# Proteins co-purifying with nuclear-localization-tagged α-synuclein-EGFP versus EGFP-NLS in human cultured cells

Human cultured cells expressed a double-mutant α-synuclein fused to EGFP and carrying a nuclear localization signal, with EGFP bearing the same signal as the control. Anti-GFP pull-downs from soluble lysates were analysed by label-free mass spectrometry to identify proteins that associate with the bait. α-Synuclein aggregates are a hallmark of Parkinson's disease, and the study asks how RNA-binding partners affect its amyloid formation.

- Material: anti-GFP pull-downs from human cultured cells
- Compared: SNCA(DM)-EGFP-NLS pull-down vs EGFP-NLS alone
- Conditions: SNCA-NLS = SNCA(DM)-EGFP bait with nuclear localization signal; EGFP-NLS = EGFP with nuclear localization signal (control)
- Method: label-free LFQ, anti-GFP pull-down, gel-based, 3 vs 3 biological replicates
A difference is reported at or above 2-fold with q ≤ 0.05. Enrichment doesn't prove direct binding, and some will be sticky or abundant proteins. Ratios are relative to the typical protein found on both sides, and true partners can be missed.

Of 246 proteins tested, 11 were enriched.

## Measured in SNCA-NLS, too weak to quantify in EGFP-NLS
- AZIN1, Antizyme inhibitor 1: 3/3 replicates
- ACTR3, Actin-related protein 3: 3/3 replicates
- RUVBL1, RuvB-like 1: 3/3 replicates
- IGF2BP2, Insulin-like growth factor 2 mRNA-binding protein 2: 3/3 replicates
- EIF3F, Eukaryotic translation initiation factor 3 subunit F: 3/3 replicates
- TMOD3, Tropomodulin-3: 3/3 replicates
- CTTN, Src substrate cortactin: 3/3 replicates
- RAD50, DNA repair protein RAD50: 3/3 replicates
- ACTR2, Actin-related protein 2: 3/3 replicates
- MYO1B, Unconventional myosin-Ib: 3/3 replicates
- CAPRIN1, Caprin-1: 3/3 replicates

Several bait-specific partners belong to the actin cytoskeleton, including the Arp2/3 subunits ACTR2 and ACTR3, cortactin, tropomodulin-3 and myosin-Ib. Cytoplasmic RNA-binding proteins such as CAPRIN1 and IGF2BP2 and the translation factor EIF3F also co-purify. Although the bait was targeted to the nucleus, lysis mixes compartments, so many of these contacts may have formed with cytoplasmic proteins after the cells were broken.